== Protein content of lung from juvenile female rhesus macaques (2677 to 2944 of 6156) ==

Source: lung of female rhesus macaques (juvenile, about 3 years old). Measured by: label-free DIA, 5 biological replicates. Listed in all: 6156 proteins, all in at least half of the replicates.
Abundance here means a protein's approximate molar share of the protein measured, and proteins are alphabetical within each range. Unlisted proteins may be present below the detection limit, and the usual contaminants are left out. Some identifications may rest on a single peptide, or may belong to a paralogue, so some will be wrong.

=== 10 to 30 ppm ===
{"gene_or_accession": "A0A0H4LDV5", "description": "Immunglobulin light chain variable region"}
{"gene_or_accession": "A0A0H4LVF2", "description": "Immunglobulin light chain variable region"}
{"gene_or_accession": "A0A1D5Q108", "description": ""}
{"gene_or_accession": "A0A1D5Q2Z9", "description": ""}
{"gene_or_accession": "A0A1D5Q5E9", "description": ""}
{"gene_or_accession": "A0A1D5Q761", "description": ""}
{"gene_or_accession": "A0A1D5Q7E8", "description": ""}
{"gene_or_accession": "A0A1D5Q8F9", "description": "Zinc finger Ran-binding domain-containing protein 2"}
{"gene_or_accession": "A0A1D5Q8U3", "description": ""}
{"gene_or_accession": "A0A1D5Q9A9", "description": ""}
{"gene_or_accession": "A0A1D5QDZ5", "description": ""}
{"gene_or_accession": "A0A1D5QGA5", "description": ""}
{"gene_or_accession": "A0A1D5QGP4", "description": ""}
{"gene_or_accession": "A0A1D5QKP3", "description": ""}
{"gene_or_accession": "A0A1D5QKT2", "description": ""}
{"gene_or_accession": "A0A1D5QMU2", "description": ""}
{"gene_or_accession": "A0A1D5QNQ0", "description": ""}
{"gene_or_accession": "A0A1D5QPV5", "description": ""}
{"gene_or_accession": "A0A1D5QQW2", "description": ""}
{"gene_or_accession": "A0A1D5QU61", "description": ""}
{"gene_or_accession": "A0A1D5QUE9", "description": ""}
{"gene_or_accession": "A0A1D5QYN4", "description": ""}
{"gene_or_accession": "A0A1D5R084", "description": ""}
{"gene_or_accession": "A0A1D5R0Y5", "description": ""}
{"gene_or_accession": "A0A1D5R1T7", "description": ""}
{"gene_or_accession": "A0A1D5R3C6", "description": ""}
{"gene_or_accession": "A0A1D5R6A0", "description": ""}
{"gene_or_accession": "A0A1D5R857", "description": ""}
{"gene_or_accession": "A0A1D5RAL5", "description": ""}
{"gene_or_accession": "A0A1D5RB13", "description": ""}
{"gene_or_accession": "A0A1D5RDY2", "description": ""}
{"gene_or_accession": "A0A1D5RJI7", "description": ""}
{"gene_or_accession": "A0A1D5RL49", "description": ""}
{"gene_or_accession": "A5HBA4", "description": "Tryptase"}
{"gene_or_accession": "ABLIM3", "description": "Actin binding LIM protein family member 3"}
{"gene_or_accession": "ACSL3", "description": "long-chain-fatty-acid--CoA ligase"}
{"gene_or_accession": "ACTR10", "description": "Actin-related protein 10"}
{"gene_or_accession": "ACVRL1", "description": "Serine/threonine-protein kinase receptor"}
{"gene_or_accession": "ADAM17", "description": "Disintegrin and metalloproteinase domain-containing protein 17"}
{"gene_or_accession": "ADPRH", "description": "ADP-ribosylhydrolase ARH1"}
{"gene_or_accession": "AGFG1", "description": "Arf-GAP domain and FG repeat-containing protein 1"}
{"gene_or_accession": "ALG5", "description": "Dolichyl-phosphate beta-glucosyltransferase"}
{"gene_or_accession": "AMFR", "description": "Autocrine motility factor receptor"}
{"gene_or_accession": "ANKDD1A", "description": "Ankyrin repeat and death domain containing 1A"}
{"gene_or_accession": "ANO6", "description": "Anoctamin"}
{"gene_or_accession": "APIP", "description": "Methylthioribulose-1-phosphate dehydratase"}
{"gene_or_accession": "ARHGEF10", "description": "Rho guanine nucleotide exchange factor 10"}
{"gene_or_accession": "ARHGEF12", "description": "Rho guanine nucleotide exchange factor 12"}
{"gene_or_accession": "ARPP19", "description": "cAMP-regulated phosphoprotein 19"}
{"gene_or_accession": "ARSD", "description": "Arylsulfatase D"}
{"gene_or_accession": "ASPSCR1", "description": "Tether containing UBX domain for GLUT4"}
{"gene_or_accession": "ATP6V0C", "description": "V-type proton ATPase proteolipid subunit"}
{"gene_or_accession": "ATP8A1", "description": "Phospholipid-transporting ATPase"}
{"gene_or_accession": "AUH", "description": "AU RNA binding methylglutaconyl-CoA hydratase"}
{"gene_or_accession": "BAIAP2L1", "description": "BAR/IMD domain-containing adapter protein 2-like 1"}
{"gene_or_accession": "BCL2L13", "description": "BCL2 like 13"}
{"gene_or_accession": "BNIP2", "description": "BCL2 interacting protein 2"}
{"gene_or_accession": "BOLA1", "description": "BolA-like protein 1"}
{"gene_or_accession": "BOLA2", "description": "BolA-like protein 2"}
{"gene_or_accession": "C16H17orf49", "description": "BPTF-associated chromatin complex component 1"}
{"gene_or_accession": "C5", "description": "Complement C5"}
{"gene_or_accession": "C8B", "description": "Complement component C8 beta chain"}
{"gene_or_accession": "CASK", "description": "Peripheral plasma membrane protein CASK"}
{"gene_or_accession": "CASP6", "description": "Caspase-6"}
{"gene_or_accession": "CBX5", "description": "Chromobox 5"}
{"gene_or_accession": "CD2BP2", "description": "CD2 cytoplasmic tail binding protein 2"}
{"gene_or_accession": "CDH11", "description": "Cadherin 11"}
{"gene_or_accession": "CLASP1", "description": "Cytoplasmic linker associated protein 1"}
{"gene_or_accession": "CMBL", "description": "Carboxymethylenebutenolidase homolog"}
{"gene_or_accession": "COA6", "description": "Cytochrome c oxidase assembly factor 6 homolog"}
{"gene_or_accession": "COL8A1", "description": "Collagen type VIII alpha 1 chain"}
{"gene_or_accession": "COPS3", "description": "COP9 signalosome complex subunit 3"}
{"gene_or_accession": "COPS5", "description": "COP9 signalosome complex subunit 5"}
{"gene_or_accession": "COQ3", "description": "Ubiquinone biosynthesis O-methyltransferase, mitochondrial"}
{"gene_or_accession": "CRBN", "description": "Protein cereblon"}
{"gene_or_accession": "D2HGDH", "description": "D-2-hydroxyglutarate dehydrogenase, mitochondrial"}
{"gene_or_accession": "DEGS1", "description": "Sphingolipid delta(4)-desaturase DES1"}
{"gene_or_accession": "DHCR24", "description": "Delta(24)-sterol reductase"}
{"gene_or_accession": "DHRS11", "description": "Dehydrogenase/reductase SDR family member 11"}
{"gene_or_accession": "DPM1", "description": "Dolichol-phosphate mannosyltransferase subunit 1"}
{"gene_or_accession": "DRG1", "description": "Developmentally regulated GTP binding protein 1"}
{"gene_or_accession": "DRG2", "description": "Developmentally-regulated GTP-binding protein 2"}
{"gene_or_accession": "ECI2", "description": "Delta(3)-Delta(2)-enoyl-CoA isomerase"}
{"gene_or_accession": "ECM1", "description": "Extracellular matrix protein 1"}
{"gene_or_accession": "EGK_00555", "description": "ADP-ribosylhydrolase ARH3"}
{"gene_or_accession": "EGK_01336", "description": "Guanylate cyclase"}
{"gene_or_accession": "EGK_02495", "description": "Protein CGI-301"}
{"gene_or_accession": "EGK_02846", "description": "Ig-like domain-containing protein"}
{"gene_or_accession": "EGK_03210", "description": "Arylsulfatase A"}
{"gene_or_accession": "EGK_03995", "description": "Rabenosyn, RAB effector"}
{"gene_or_accession": "EGK_06148", "description": "von Willebrand factor C and EGF domain-containing protein"}
{"gene_or_accession": "EGK_06335", "description": "Very-long-chain 3-oxoacyl-CoA reductase"}
{"gene_or_accession": "EGK_06873", "description": "Adrenal ferredoxin"}
{"gene_or_accession": "EGK_06926", "description": "Apolipoprotein A-IV"}
{"gene_or_accession": "EGK_08607", "description": "T-box domain-containing protein"}
{"gene_or_accession": "EGK_10180", "description": "Deoxyribonuclease-2-alpha"}
{"gene_or_accession": "EGK_10356", "description": "Neurocan core protein"}
{"gene_or_accession": "EGK_10923", "description": "Napsin-A"}
{"gene_or_accession": "EGK_11226", "description": "Oxygen-dependent coproporphyrinogen-III oxidase, mitochondrial"}
{"gene_or_accession": "EGK_11560", "description": "Protein kinase C delta type"}
{"gene_or_accession": "EGK_12540", "description": "Uncharacterized protein"}
{"gene_or_accession": "EGK_12823", "description": "Ubiquinone biosynthesis protein"}
{"gene_or_accession": "EGK_13191", "description": "1-acyl-sn-glycerol-3-phosphate acyltransferase gamma"}
{"gene_or_accession": "EGK_14450", "description": "Desmoplakin"}
{"gene_or_accession": "EGK_15361", "description": "Laminin subunit alpha-2"}
{"gene_or_accession": "EGK_16293", "description": "Sorbin and SH3 domain-containing protein 2"}
{"gene_or_accession": "EGK_16567", "description": "Microtubule-associated protein 1B"}
{"gene_or_accession": "EGK_18609", "description": "Uridine diphosphate glucose pyrophosphatase NUDT14"}
{"gene_or_accession": "ENPP6", "description": "Glycerophosphocholine cholinephosphodiesterase ENPP6"}
{"gene_or_accession": "EPHX2", "description": "Bifunctional epoxide hydrolase 2"}
{"gene_or_accession": "EPM2AIP1", "description": "EPM2A interacting protein 1"}
{"gene_or_accession": "EPS8", "description": "Epidermal growth factor receptor kinase substrate 8"}
{"gene_or_accession": "F6QKR4", "description": ""}
{"gene_or_accession": "F6S3T8", "description": ""}
{"gene_or_accession": "F6T3S2", "description": "Protocadherin gamma subfamily B, 5"}
{"gene_or_accession": "F6T624", "description": ""}
{"gene_or_accession": "F6VTE1", "description": ""}
{"gene_or_accession": "F7AGC5", "description": ""}
{"gene_or_accession": "F7E2P3", "description": ""}
{"gene_or_accession": "F7ERJ8", "description": ""}
{"gene_or_accession": "F7FXC0", "description": ""}
{"gene_or_accession": "F7G4E9", "description": ""}
{"gene_or_accession": "F7GLR3", "description": ""}
{"gene_or_accession": "F7GSM0", "description": ""}
{"gene_or_accession": "F7H864", "description": ""}
{"gene_or_accession": "F7HHU3", "description": ""}
{"gene_or_accession": "F7HJF7", "description": ""}
{"gene_or_accession": "F7HMJ1", "description": ""}
{"gene_or_accession": "FAF2", "description": "FAS-associated factor 2"}
{"gene_or_accession": "FAM162A", "description": "Protein FAM162A"}
{"gene_or_accession": "FCHO2", "description": "F-BAR domain only protein 2"}
{"gene_or_accession": "FIP1L1", "description": "receptor protein-tyrosine kinase"}
{"gene_or_accession": "FN3K", "description": "protein-ribulosamine 3-kinase"}
{"gene_or_accession": "FRG1", "description": "Protein FRG1"}
{"gene_or_accession": "FRZB", "description": "Secreted frizzled-related protein 3"}
{"gene_or_accession": "FTO", "description": "Alpha-ketoglutarate-dependent dioxygenase FTO"}
{"gene_or_accession": "G7MJ16", "description": ""}
{"gene_or_accession": "G7MVQ3", "description": ""}
{"gene_or_accession": "GFPT1", "description": "Glutamine--fructose-6-phosphate aminotransferase [isomerizing] 1"}
{"gene_or_accession": "GFUS", "description": "GDP-L-fucose synthase"}
{"gene_or_accession": "GGA3", "description": "Golgi associated, gamma adaptin ear containing, ARF binding protein 3"}
{"gene_or_accession": "GLUL", "description": "Glutamine synthetase"}
{"gene_or_accession": "GMDS", "description": "GDP-mannose 4,6 dehydratase"}
{"gene_or_accession": "GNB4", "description": "G protein subunit beta 4"}
{"gene_or_accession": "GNG7", "description": "Guanine nucleotide-binding protein subunit gamma"}
{"gene_or_accession": "GPM6A", "description": "Neuronal membrane glycoprotein M6-a"}
{"gene_or_accession": "GRN", "description": "Progranulin"}
{"gene_or_accession": "GUCY1A2", "description": "Guanylate cyclase soluble subunit alpha-2"}
{"gene_or_accession": "GYG1", "description": "glycogenin glucosyltransferase"}
{"gene_or_accession": "IDE", "description": "Insulin-degrading enzyme"}
{"gene_or_accession": "IFI44", "description": "Interferon-induced protein 44"}
{"gene_or_accession": "IGF1R", "description": "Tyrosine-protein kinase receptor"}
{"gene_or_accession": "IL16", "description": "Pro-interleukin-16"}
{"gene_or_accession": "IMPDH2", "description": "Inosine-5'-monophosphate dehydrogenase"}
{"gene_or_accession": "IRF2BP2", "description": "Interferon regulatory factor 2 binding protein 2"}
{"gene_or_accession": "ITGAX", "description": "Integrin subunit alpha X"}
{"gene_or_accession": "JAK1", "description": "Tyrosine-protein kinase"}
{"gene_or_accession": "KIAA1217", "description": "Sickle tail protein homolog isoform 1"}
{"gene_or_accession": "KIAA1462", "description": "Junctional cadherin 5 associated"}
{"gene_or_accession": "KIF13B", "description": "Kinesin family member 13B"}
{"gene_or_accession": "KLKB1", "description": "Plasma kallikrein"}
{"gene_or_accession": "KPNA3", "description": "Importin subunit alpha"}
{"gene_or_accession": "KTN1", "description": "Kinectin 1"}
{"gene_or_accession": "LANCL2", "description": "LanC-like protein 2"}
{"gene_or_accession": "LMAN1", "description": "Lectin, mannose binding 1"}
{"gene_or_accession": "LOC695158", "description": "Guanylate binding protein 7"}
{"gene_or_accession": "LOC715706", "description": "Schlafen family member 13"}
{"gene_or_accession": "LOC716188", "description": "Nipsnap homolog 3B"}
{"gene_or_accession": "LPCAT2", "description": "Lysophosphatidylcholine acyltransferase 2"}
{"gene_or_accession": "LRRFIP1", "description": "Leucine-rich repeat flightless-interacting protein 1 isoform 5"}
{"gene_or_accession": "LSM12", "description": "LSM12 homolog"}
{"gene_or_accession": "MAN2C1", "description": "Alpha-mannosidase 2C1"}
{"gene_or_accession": "MAPK13", "description": "Mitogen-activated protein kinase 13"}
{"gene_or_accession": "MARVELD1", "description": "MARVEL domain containing 1"}
{"gene_or_accession": "MCEMP1", "description": "Mast cell expressed membrane protein 1"}
{"gene_or_accession": "MFGE8", "description": "Lactadherin isoform a"}
{"gene_or_accession": "MICAL1", "description": "[F-actin]-monooxygenase MICAL1"}
{"gene_or_accession": "MIOS", "description": "GATOR2 complex protein MIOS"}
{"gene_or_accession": "MMUT", "description": "Methylmalonyl-CoA mutase, mitochondrial"}
{"gene_or_accession": "MOCS2", "description": "Molybdopterin synthase sulfur carrier subunit"}
{"gene_or_accession": "MOXD1", "description": "DBH-like monooxygenase protein 1"}
{"gene_or_accession": "MSRB3", "description": "L-methionine (R)-S-oxide reductase"}
{"gene_or_accession": "MTA3", "description": "Metastasis associated 1 family member 3"}
{"gene_or_accession": "MYEF2", "description": "Myelin expression factor 2"}
{"gene_or_accession": "MYO18A", "description": "Unconventional myosin-XVIIIa"}
{"gene_or_accession": "MYO1F", "description": "Myosin IF"}
{"gene_or_accession": "MYO1G", "description": "Myosin-Ig"}
{"gene_or_accession": "NADK2", "description": "NAD kinase 2, mitochondrial"}
{"gene_or_accession": "NCF1", "description": "Neutrophil cytosolic factor 1"}
{"gene_or_accession": "NCK2", "description": "Cytoplasmic protein"}
{"gene_or_accession": "NEDD4", "description": "E3 ubiquitin-protein ligase"}
{"gene_or_accession": "NEDD4L", "description": "E3 ubiquitin-protein ligase NEDD4-like"}
{"gene_or_accession": "NELFCD", "description": "Negative elongation factor complex member C/D"}
{"gene_or_accession": "NOSTRIN", "description": "Nitric oxide synthase trafficking"}
{"gene_or_accession": "NUP155", "description": "Nuclear pore complex protein Nup155"}
{"gene_or_accession": "NUP188", "description": "Nucleoporin NUP188"}
{"gene_or_accession": "OGT", "description": "UDP-N-acetylglucosamine--peptide N-acetylglucosaminyltransferase 110 kDa subunit"}
{"gene_or_accession": "OPA1", "description": "Dynamin-like GTPase OPA1, mitochondrial"}
{"gene_or_accession": "ORMDL1", "description": "ORM1-like protein"}
{"gene_or_accession": "OSBP", "description": "Oxysterol-binding protein"}
{"gene_or_accession": "PAG1", "description": "Phosphoprotein membrane anchor with glycosphingolipid microdomains 1"}
{"gene_or_accession": "PAIP1", "description": "Polyadenylate-binding protein-interacting protein 1"}
{"gene_or_accession": "PAK4", "description": "non-specific serine/threonine protein kinase"}
{"gene_or_accession": "PARP3", "description": "Poly [ADP-ribose] polymerase"}
{"gene_or_accession": "PBLD", "description": "Phenazine biosynthesis-like domain-containing protein"}
{"gene_or_accession": "PBXIP1", "description": "Pre-B-cell leukemia transcription factor-interacting protein 1"}
{"gene_or_accession": "PCCA", "description": "Propionyl-CoA carboxylase alpha chain, mitochondrial"}
{"gene_or_accession": "PGLYRP1", "description": "Peptidoglycan-recognition protein"}
{"gene_or_accession": "PIEZO1", "description": "Piezo type mechanosensitive ion channel component 1"}
{"gene_or_accession": "PLAA", "description": "Phospholipase A-2-activating protein"}
{"gene_or_accession": "PLOD3", "description": "procollagen-lysine 5-dioxygenase"}
{"gene_or_accession": "PLXNB2", "description": "Plexin-B2"}
{"gene_or_accession": "PNPO", "description": "Pyridoxine-5'-phosphate oxidase"}
{"gene_or_accession": "POGLUT1", "description": "Protein O-glucosyltransferase 1"}
{"gene_or_accession": "POLR2L", "description": "DNA-directed RNA polymerases I, II, and III subunit RPABC5"}
{"gene_or_accession": "PPM1B", "description": "Protein phosphatase 1B"}
{"gene_or_accession": "PPP6C", "description": "Serine/threonine-protein phosphatase"}
{"gene_or_accession": "PSMB5", "description": "Proteasome subunit beta"}
{"gene_or_accession": "PSME3", "description": "Proteasome activator complex subunit 3"}
{"gene_or_accession": "PUM1", "description": "Pumilio homolog 1"}
{"gene_or_accession": "PXK", "description": "PX domain-containing protein kinase-like protein"}
{"gene_or_accession": "QNG1", "description": "Queuosine 5'-phosphate N-glycosylase/hydrolase"}
{"gene_or_accession": "QSOX1", "description": "Sulfhydryl oxidase"}
{"gene_or_accession": "RAP1GDS1", "description": "Rap1 GTPase-GDP dissociation stimulator 1"}
{"gene_or_accession": "RAPH1", "description": "Ras association (RalGDS/AF-6) and pleckstrin homology domains 1"}
{"gene_or_accession": "RETSAT", "description": "All-trans-retinol 13,14-reductase"}
{"gene_or_accession": "RHEB", "description": "GTP-binding protein Rheb"}
{"gene_or_accession": "RHOB", "description": "Rho-related GTP-binding protein RhoB"}
{"gene_or_accession": "RNF114", "description": "E3 ubiquitin-protein ligase RNF114"}
{"gene_or_accession": "RTCA", "description": "RNA 3'-terminal phosphate cyclase"}
{"gene_or_accession": "RTN1", "description": "Reticulon"}
{"gene_or_accession": "SARS2", "description": "Serine--tRNA ligase, mitochondrial"}
{"gene_or_accession": "SDR39U1", "description": "Epimerase family protein SDR39U1"}
{"gene_or_accession": "SEC23A", "description": "Protein transport protein SEC23"}
{"gene_or_accession": "SFXN1", "description": "Sidoreflexin"}
{"gene_or_accession": "SH3GLB2", "description": "Endophilin-B2"}
{"gene_or_accession": "SMARCA5", "description": "SWI/SNF related, matrix associated, actin dependent regulator of chromatin, subfamily a, member 5"}
{"gene_or_accession": "SNRNP40", "description": "U5 small nuclear ribonucleoprotein 40 kDa protein"}
{"gene_or_accession": "SNX27", "description": "Sorting nexin-27"}
{"gene_or_accession": "SPAG9", "description": "C-Jun-amino-terminal kinase-interacting protein 4"}
{"gene_or_accession": "SPICE1", "description": "Spindle and centriole-associated protein 1"}
{"gene_or_accession": "SRPRB", "description": "Signal recognition particle receptor subunit beta"}
{"gene_or_accession": "SSBP1", "description": "Single-stranded DNA-binding protein, mitochondrial"}
{"gene_or_accession": "STUB1", "description": "E3 ubiquitin-protein ligase CHIP"}
{"gene_or_accession": "STX16", "description": "Aminopeptidase like 1"}
{"gene_or_accession": "SUPT4H1", "description": "Transcription elongation factor SPT4"}
{"gene_or_accession": "TACC1", "description": "Transforming acidic coiled-coil containing protein 1"}
{"gene_or_accession": "TBC1D5", "description": "TBC1 domain family member 5"}
{"gene_or_accession": "TLE1", "description": "TLE family member 1, transcriptional corepressor"}
{"gene_or_accession": "TMEM100", "description": "Transmembrane protein 100"}
{"gene_or_accession": "TMEM245", "description": "Transmembrane protein 245"}
{"gene_or_accession": "TOMM22", "description": "Mitochondrial import receptor subunit TOM22 homolog"}
{"gene_or_accession": "TP53I11", "description": "Tumor protein p53-inducible protein 11"}
{"gene_or_accession": "TPD52", "description": "Tumor protein D52"}
{"gene_or_accession": "TRAPPC1", "description": "Potassium voltage-gated channel subfamily A regulatory beta subunit 3"}
{"gene_or_accession": "TRAPPC5", "description": "Trafficking protein particle complex subunit 5"}
{"gene_or_accession": "TRIM25", "description": "E3 ubiquitin/ISG15 ligase TRIM25"}
{"gene_or_accession": "TRNT1", "description": "CCA tRNA nucleotidyltransferase 1, mitochondrial"}
{"gene_or_accession": "TSPAN15", "description": "Tetraspanin"}
{"gene_or_accession": "UBE2Z", "description": "Ubiquitin-conjugating enzyme E2 Z"}
{"gene_or_accession": "UBR4", "description": "Ubiquitin protein ligase E3 component n-recognin 4"}
{"gene_or_accession": "UFL1", "description": "E3 UFM1-protein ligase 1"}
{"gene_or_accession": "VPS25", "description": "Vacuolar protein-sorting-associated protein 25"}
{"gene_or_accession": "VPS26B", "description": "VPS26, retromer complex component B"}
{"gene_or_accession": "WASH1", "description": "WAS protein family homolog 1"}
{"gene_or_accession": "ZNF185", "description": "Zinc finger protein 185 with LIM domain"}
{"gene_or_accession": "ZNF22", "description": "Zinc finger protein 22"}
{"gene_or_accession": "ZNF638", "description": "Zinc finger protein 638"}